Title: C2orf16, SPATA31 subfamily H member 1 in Homo sapiens [C9JG08]

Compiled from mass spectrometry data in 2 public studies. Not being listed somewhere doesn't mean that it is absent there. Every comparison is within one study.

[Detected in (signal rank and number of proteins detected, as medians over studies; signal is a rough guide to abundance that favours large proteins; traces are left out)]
- KCNR cells	rank 3000 of 8700 (1 study)
- Mast97 cells	rank 3200 of 8700 (1 study)
- MAST109 cells	rank 3500 of 8700 (1 study)

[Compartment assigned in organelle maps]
- nucleus	NCI-H1568 cells